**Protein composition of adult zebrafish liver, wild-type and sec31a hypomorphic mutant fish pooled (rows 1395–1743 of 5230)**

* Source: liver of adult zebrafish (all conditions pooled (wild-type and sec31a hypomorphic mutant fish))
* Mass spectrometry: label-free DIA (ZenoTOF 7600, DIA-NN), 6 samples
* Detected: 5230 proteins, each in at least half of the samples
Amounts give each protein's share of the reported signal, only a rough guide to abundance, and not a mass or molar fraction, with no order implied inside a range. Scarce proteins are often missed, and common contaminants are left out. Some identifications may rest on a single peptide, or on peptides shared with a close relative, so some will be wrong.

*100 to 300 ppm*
gene	name
adprh	ADP-ribosylarginine hydrolase
cdh1	Cadherin-1
coq3	Ubiquinone biosynthesis O-methyltransferase, mitochondrial
ctsla	Cathepsin L1, a
epcam	Epithelial cell adhesion molecule precursor
gsr	Glutathione reductase
hibadhb	3-hydroxyisobutyrate dehydrogenase
hnrpkl	Heterogeneous nuclear ribonucleoprotein K
hyi	Putative hydroxypyruvate isomerase
isg15	ISG15 ubiquitin-like modifier
pfdn6	Prefoldin subunit 6
pfn1	Profilin
txndc5	Thioredoxin domain-containing protein 5

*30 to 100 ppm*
symbol	name
a2m2h	Alpha-2-macroglobulin
abcc2	Canalicular multispecific organic anion transporter 1
acadsb	Short/branched chain specific acyl-CoA dehydrogenase, mitochondrial
acot14	Acyl-CoA thioesterase 14 precursor
acot16	
acot18	Acyl-CoA thioesterase 18
acy1	N-acyl-aliphatic-L-amino acid amidohydrolase
adkb	Adenosine kinase
ago2	Protein argonaute-2
agpat2	1-acyl-sn-glycerol-3-phosphate acyltransferase
agt	Angiotensinogen
ahsg2	Alpha-2-HS-glycoprotein 2
aimp2	Aminoacyl tRNA synthase complex-interacting multifunctional protein 2 isoform X1
akap8l	A kinase (PRKA) anchor protein 8-like
alad	Delta-aminolevulinic acid dehydratase
aldh3a2a	Aldehyde dehydrogenase
alg5	Dolichyl-phosphate beta-glucosyltransferase
ambp	Protein AMBP
ampd2a	AMP deaminase
amy3	
anxa1a	Annexin
anxa2a	Annexin
anxa5b	Annexin
aprt	Adenine phosphoribosyltransferase
arfgap2	ADP-ribosylation factor GTPase-activating protein 2
arrb2b	Arrestin, beta 2b isoform X2
asmtl	Acetylserotonin O-methyltransferase-like
atl3	Atlastin 3
atxn3	ubiquitinyl hydrolase 1
b2m	Beta-2-microglobulin
bag3	BCL2-associated athanogene 3
banf1	Barrier-to-autointegration factor
bcas2	Pre-mRNA-splicing factor SPF27
bckdk	Protein-serine/threonine kinase
bdh1	D-beta-hydroxybutyrate dehydrogenase, mitochondrial
bet1	BET1 homolog
bltp3b	Bridge-like lipid transfer protein family member 3B isoform X4
btf3	Transcription factor BTF3
btr22	Bloodthirsty-related gene family, member 20
bzw1b	eIF5-mimic protein 2-B
c5	Complement C5
c9	Complement component C9
ca5a	Carbonic anhydrase
cab39l	Calcium-binding protein 39-like
cabz01076234.2	
cad	Multifunctional protein CAD
capn2a	calpain-2
capza1b	F-actin-capping protein subunit alpha
cavin2a	Caveolae-associated protein 2a
ccdc124	Coiled-coil domain-containing protein 124
cdk5rap3	CDK5 regulatory subunit-associated protein 3
celf1	CUGBP Elav-like family member 1
chchd6a	MICOS complex subunit mic25a
chchd6b	Coiled-coil-helix-coiled-coil-helix domain containing 6b
chmp5	Charged multivesicular body protein 5
cisd2	CDGSH iron-sulfur domain-containing protein 2
clk-1	
col6a1	Collagen, type VI, alpha 1
cope	Coatomer subunit epsilon
cops8	COP9 signalosome complex subunit 8
copz1	Coatomer subunit zeta
copz2	Coatomer subunit zeta
coq6	Ubiquinone biosynthesis monooxygenase COQ6, mitochondrial
coq9	Ubiquinone biosynthesis protein
cox4i2	Cytochrome c oxidase subunit 4
cox5ba	Cytochrome c oxidase subunit 5B, mitochondrial
crot	Peroxisomal carnitine O-octanoyltransferase
cse1l	Exportin-2
csnk2a1	non-specific serine/threonine protein kinase
cst14a.1	Cystatin-B
ctage5	
CTSB	
cutc	Copper homeostasis protein cutC homolog
cyp4	
dad1	Dolichyl-diphosphooligosaccharide--protein glycosyltransferase subunit DAD1
dctn3	Dynactin 3 (P22)
ddb1	DNA damage-binding protein 1
ddx1	ATP-dependent RNA helicase
ddx17	RNA helicase
ddx18	ATP-dependent RNA helicase
ddx19b	RNA helicase
denr	Density-regulated protein
dia1	
diabloa	Direct IAP-binding protein with low pI
dnaja3a	DnaJ homolog subfamily A member 3, mitochondrial
dnajc2	DnaJ homolog subfamily C member 2
dnm1l	Dynamin-1-like protein
dpagt1	UDP-N-acetylglucosamine--dolichyl-phosphate N-acetylglucosaminephosphotransferase
drg1	Developmentally-regulated GTP-binding protein 1
drg2	Developmentally-regulated GTP-binding protein 2
dsc2l	Desmocollin 2-like protein
echdc2	Zgc:85763
edf1	Endothelial differentiation-related factor 1 homolog
efhd2	EF-hand domain family, member D2
ehd1b	EH domain-containing protein 1
eif3ja	Eukaryotic translation initiation factor 3 subunit J-A
eif3m	Eukaryotic translation initiation factor 3 subunit M
eif4e1c	Eukaryotic translation initiation factor 4E family member 1c
enpp1	Ectonucleotide pyrophosphatase/phosphodiesterase family member 1
entpd8	Ectonucleoside triphosphate diphosphohydrolase 8
fadd	FAS-associated death domain protein
fam114a2	Family with sequence similarity 114 member A2
fam162b	Protein FAM162B
fam210b	Zgc:112435
fdps	Farnesyl pyrophosphate synthase
fkbp1ab	peptidylprolyl isomerase
fkbp4	peptidylprolyl isomerase
galk1	Galactokinase
ganaba	Neutral alpha-glucosidase AB
gch1	GTP cyclohydrolase 1
gchfr	GTP cyclohydrolase 1 feedback regulatory protein
gcsha	Glycine cleavage system H protein
gfm1	Elongation factor G, mitochondrial
gfpt1	glutamine--fructose-6-phosphate transaminase (isomerizing)
ggcx	Vitamin K-dependent gamma-carboxylase
gkup	Glucuronokinase with putative uridyl pyrophosphorylase
glod5	Glyoxalase domain-containing protein 5
gmfb	Glia maturation factor
gmppab	Mannose-1-phosphate guanylyltransferase regulatory subunit alpha-B
gnl3	Guanine nucleotide-binding protein-like 3
gorasp2	Golgi reassembly-stacking protein 2 isoform X1
gsdmeb	Deafness, autosomal dominant 5
gsto2	Glutathione S-transferase omega
gstt2	glutathione transferase
gtpbp4	Nucleolar GTP-binding protein 1
hcfc1b	Host cell factor 1
hhla2b.2	Programmed cell death 1 ligand 1 isoform X1
hm13	Minor histocompatibility antigen H13 isoform X1
hnrnpa0l	Heterogeneous nuclear ribonucleoprotein A0,-like
hnrnpa1b	Heterogeneous nuclear ribonucleoprotein A1
hopx	Homeodomain-only protein
huwe1	E3 ubiquitin-protein ligase HUWE1
idh3b	Isocitrate dehydrogenase [NAD] subunit, mitochondrial
ier3ip1	Immediate early response 3-interacting protein 1
ifrd1	Interferon-related developmental regulator 1
im:7156467	
impdh2	Inosine-5'-monophosphate dehydrogenase 2
ints10	Integrator complex subunit 10
ipo7	Importin-7
itih3a.1	Inter-alpha-trypsin inhibitor heavy chain H3
itih3b.1	Inter-alpha (Globulin) inhibitor H3
kgd4	28S ribosomal protein S36, mitochondrial
krr1	KRR1 small subunit processome component
lap3	Cytosol aminopeptidase
larp1b	La-related protein 1B isoform X3
ldha	L-lactate dehydrogenase A chain
lgmn	Legumain
llgl2	LLGL scribble cell polarity complex component 2
lman2	Vesicular integral-membrane protein VIP36 isoform X1
LOC100001114	Microtubule-associated protein
LOC100001620	N-acyl-aliphatic-L-amino acid amidohydrolase
LOC100331639	
LOC100536119	
LOC100538089	Interferon-induced protein 44-like
LOC101882461	alpha-1,2-Mannosidase
LOC101885612	Si:ch73-42p12.2
LOC103910098	Complement C1q-like protein 3
LOC108179508	
LOC108183497	
lsm4	U6 snRNA-associated Sm-like protein LSm4
macrod2	ADP-ribose glycohydrolase MACROD2
macroh2a1	Core histone macro-H2A
magoh	Protein mago nashi homolog
man2a1	Alpha-mannosidase
map2k2	
map2k6	Dual specificity mitogen-activated protein kinase kinase 6
mapre1	
marcksl1b	MARCKS-related protein 1-B
mat2aa	S-adenosylmethionine synthase
mecr	Enoyl-[acyl-carrier-protein] reductase, mitochondrial
mesd	LRP chaperone MESD
mrpl30	Large ribosomal subunit protein uL30m
msraa	Mitochondrial peptide methionine sulfoxide reductase
mtmr6	Myotubularin-related protein 6
mtx2	Metaxin-2
mydgf	Myeloid-derived growth factor
myl9b	Myosin regulatory light polypeptide 9b
myo1b	Unconventional myosin-Ib
myo1d	Unconventional myosin-Id
naa10	N-terminal amino-acid N(alpha)-acetyltransferase NatA
ndc1	Nucleoporin NDC1
nifk	MKI67 FHA domain-interacting nucleolar phosphoprotein
nipsnap2	Protein NipSnap homolog 2
nmt1a	Glycylpeptide N-tetradecanoyltransferase
nop2	28S rRNA (Cytosine(4447)-C(5))-methyltransferase
nsdhl	Sterol-4-alpha-carboxylate 3-dehydrogenase, decarboxylating
nsfb	Vesicle-fusing ATPase
nt5c2a	Cytosolic purine 5'-nucleotidase
nudt5	ADP-sugar pyrophosphatase
opa1	Dynamin-like GTPase OPA1, mitochondrial
opa3	Optic atrophy 3 protein homolog
oxsm	3-oxoacyl-[acyl-carrier-protein] synthase
paip2b	Polyadenylate-binding protein-interacting protein 2B
pals2a	MAGUK p55 subfamily member 6a
paxbp1	PAX3 and PAX7-binding protein 1
PCBP3	
pck1	Phosphoenolpyruvate carboxykinase, cytosolic [GTP]
pcyt1aa	choline-phosphate cytidylyltransferase
pdk3b	Protein-serine/threonine kinase
pdpr	Pyruvate dehydrogenase phosphatase regulatory subunit, mitochondrial
pds5a	Sister chromatid cohesion protein PDS5 homolog A
pex19	Peroxisomal biogenesis factor 19
pfdn1	Prefoldin subunit 1
pgls	6-phosphogluconolactonase
pgm3	Phosphoacetylglucosamine mutase
pitpnbl	Phosphatidylinositol transfer protein beta isoform
pitrm1	Presequence protease, mitochondrial
pkp3b	Plakophilin 3b
plxnb2a.1	Plexin b2a
pnpt1	polyribonucleotide nucleotidyltransferase
pon1	Paraoxonase
ponzr1	Plac8 onzin-related protein 1
ppm1aa	Protein phosphatase 1A
ppm1bb	Protein phosphatase 1B
ppp2r1bb	Protein phosphatase 2 (Formerly 2A), regulatory subunit A, beta isoform
preb	Prolactin regulatory element-binding
prpf31	U4/U6 small nuclear ribonucleoprotein Prp31
prpf39	Pre-mRNA-processing factor 39
prpf6	Pre-mRNA-processing factor 6
prpf8	Pre-mRNA-processing-splicing factor 8
prps1a	Ribose-phosphate pyrophosphokinase 1
prps1b	Ribose-phosphate pyrophosphokinase 1
prpsap1	Phosphoribosyl pyrophosphate synthase-associated protein 1
psma3	Proteasome subunit alpha type
psmb2	Proteasome subunit beta
psmb4	Proteasome subunit beta
psmd3	26S proteasome non-ATPase regulatory subunit 3
ptbp3	Polypyrimidine tract-binding protein 1
ptpn1	Tyrosine-protein phosphatase non-receptor type
ptpn11a	Tyrosine-protein phosphatase non-receptor type
pum3	Pumilio homolog 3
pvalb2	Parvalbumin-2
rab15	Ras-related protein Rab-15
rab18b	Ras-related protein Rab-18-B
rab1ab	RAB1A, member RAS oncogene family
rab41	RAB41, member RAS oncogene family
rab5c	small monomeric GTPase
rab8a	small monomeric GTPase
rad21a	Double-strand-break repair protein rad21 homolog A
rhot1a	Mitochondrial Rho GTPase 1-A
rnps1	RNA-binding protein with serine-rich domain 1
rpl37	Ribosomal protein L37
rps8b	40S ribosomal protein S8
rpz5	Rapunzel 5
rrp9	U3 small nucleolar RNA-interacting protein 2
s100a10b	Protein S100
s100u	S100 calcium-binding protein U
sacm1la	Phosphatidylinositol-3-phosphatase SAC1-A
samm50b	Sorting and assembly machinery component 50 homolog B
scarb2a	Lysosome membrane protein 2a
scrn3	Secernin-3
sec23b	Protein transport protein SEC23
selenoh	Selenoprotein H
selenow2a	Migration and invasion enhancer 1
septin2	Septin-2 isoform X1
septin9a	MLL septin-like fusion
serpina1	Alpha-1-antitrypsin precursor
serpinb14	Serpin B6
sf1	Branchpoint-bridging protein
sf3b2	Splicing factor 3B subunit 2
si:ch211-153b23.5	Si:ch211-153b23.5
si:ch211-198n5.11	methylcrotonoyl-CoA carboxylase
si:ch211-243g18.2	Si:ch211-243g18.2
si:ch211-288g17.3	Chromosomal protein D1
si:dkey-19e4.5	peptidyl-tRNA hydrolase
si:dkey-24l11.2	Nucleoporin NUP42
si:dkey-90m5.4	Leucine-rich alpha-2-glycoprotein precursor
slc16a7	Zgc:123207
slc25a27	Mitochondrial uncoupling protein 4
slc39a7	Zinc transporter Slc39a7
slc43a1b	Slc43a1b protein
sly1	
smc1al	Structural maintenance of chromosomes protein
snrnp200	Activating signal cointegrator 1 complex subunit 3
snx6	Sorting nexin
spcs2	Signal peptidase complex subunit 2
sptbn1	
sqor	Sulfide:quinone oxidoreductase, mitochondrial
srpra	SRP receptor subunit alpha
ssbp1	Single-stranded DNA-binding protein, mitochondrial
stbd1	Starch-binding domain-containing protein 1
stoml2	Stomatin-like protein 2, mitochondrial
stt3b	Dolichyl-diphosphooligosaccharide--protein glycosyltransferase subunit STT3B
stx12	Syntaxin-12
stx4	Placental syntaxin 4A
stxbp3	Syntaxin-binding protein 3
sub1	
sult1st1	Cytosolic sulfotransferase 1
sult3st5	Sulfotransferase
syne2a	Nesprin-2a isoform X2
TAGLN	
tat	Tyrosine aminotransferase
tbcb	Tbcb protein
tdh	L-threonine 3-dehydrogenase, mitochondrial
thop1	Thimet oligopeptidase
thrap3b	Thyroid hormone receptor-associated protein 3b
tm9sf2	Transmembrane 9 superfamily member
tm9sf3	Transmembrane 9 superfamily member
tmem260	Protein O-mannosyl-transferase TMEM260 isoform X2
tollip	Toll-interacting protein
top1a	DNA topoisomerase I
tp53i11b	Tumor protein p53-inducible protein 11
tpp1	Tripeptidyl-peptidase 1
tpp2	Tripeptidyl-peptidase 2
tprb	Nucleoprotein TPR
tpst1	Protein-tyrosine sulfotransferase
tra2a	Transformer-2 protein homolog alpha
trappc3	Trafficking protein particle complex subunit
triqk	Triple QxxK/R motif-containing protein
trmt112	Multifunctional methyltransferase subunit TRM112-like protein
tsfm	Elongation factor Ts, mitochondrial
tsn	Translin
twf1b	Twinfilin-1
txnrd3	thioredoxin-disulfide reductase (NADPH)
u2af2a	Splicing factor U2AF subunit
ube2d1b	E2 ubiquitin-conjugating enzyme
ube2l3a	E2 ubiquitin-conjugating enzyme
ubfd1	Ubiquitin domain-containing protein UBFD1 isoform X1
ubqln4	Ubiquilin-4
ubxn1	UBX domain-containing protein 1
ufd1l	Ubiquitin recognition factor in ER-associated degradation protein 1
ugt1a5	UDP-glucuronosyltransferase
ugt5b1	UDP glucuronosyltransferase 5 family, polypeptide B1 precursor
umps	Uridine 5'-monophosphate synthase
urod	Uroporphyrinogen decarboxylase
vars1	Valine--tRNA ligase
vps35	Vacuolar protein sorting-associated protein 35
vta1	Vacuolar protein sorting-associated protein VTA1 homolog
vtg6	Vitellogenin 6 precursor
xrn2	5'-3' exoribonuclease
ywhah	14-3-3 protein eta
zgc:153372	Arsenite methyltransferase
zgc:158580	Uncharacterized protein LOC641325 precursor
zgc:174904	Uncharacterized protein LOC564690
zgc:77077	15-hydroxyprostaglandin dehydrogenase [NAD(+)]
zgc:92184	